**HexCer 42:0;O2**

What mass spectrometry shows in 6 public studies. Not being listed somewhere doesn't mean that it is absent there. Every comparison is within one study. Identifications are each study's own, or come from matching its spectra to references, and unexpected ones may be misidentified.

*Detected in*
tongue (Homo sapiens) — 1 study
HCT116 spheroids (Homo sapiens) — 1 study
HT-29 spheroids (Homo sapiens) — 1 study
MIA PaCa-2 cells (Homo sapiens) — 1 study
RCC4 cells (Homo sapiens) — 1 study
brain (Mus musculus) — 1 study
brown adipose tissue (Mus musculus) — 1 study
feces (Mus musculus) — 1 study

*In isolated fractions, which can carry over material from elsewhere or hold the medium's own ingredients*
skeletal muscle, mitochondria (Mus musculus) — 1 study